# 38C.55, Lysosomal Pro-X carboxypeptidase in Drosophila melanogaster

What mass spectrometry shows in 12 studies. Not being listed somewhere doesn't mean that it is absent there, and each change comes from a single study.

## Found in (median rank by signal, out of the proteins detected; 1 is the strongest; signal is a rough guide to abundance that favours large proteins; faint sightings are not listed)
* prepupa	#480 of 6900 (1 study)
* larva	#1100 of 5100 (2 studies, 570 to 1600)
* flight muscle	#920 of 2200 (1 study)
* midgut	#950 of 2400 (1 study)
* embryo	#820 of 1600 (1 study)
* head	#1600 of 5300 (3 studies, 1500 to 1800)
* male accessory gland	#1100 of 1600 (1 study)
* testis	#3000 of 5700 (1 study)

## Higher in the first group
* P. entomophila infection (16 h) vs uninfected [dissected guts of adult female Drosophila melanogaster]: 1.5× (n=5)
* salm knockdown vs wild type [indirect flight muscles of adult Drosophila melanogaster]: 2.2× (n=2)
* POLγ exonuclease-deficient mtDNA mutator vs tamas wild-type control [whole third instar Drosophila melanogaster larvae]: 1.7× (n=4)

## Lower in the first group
* heterozygous atg2 mutation vs mtDNA mutator alone [whole third instar Drosophila melanogaster larvae]: 1.7× (n=4)
* heterozygous dilp1 mutation vs mtDNA mutator alone [whole third instar Drosophila melanogaster larvae]: 1.7× (n=4)
* heterozygous tim14 mutation vs mtDNA mutator alone [whole third instar Drosophila melanogaster larvae]: 1.7× (n=4)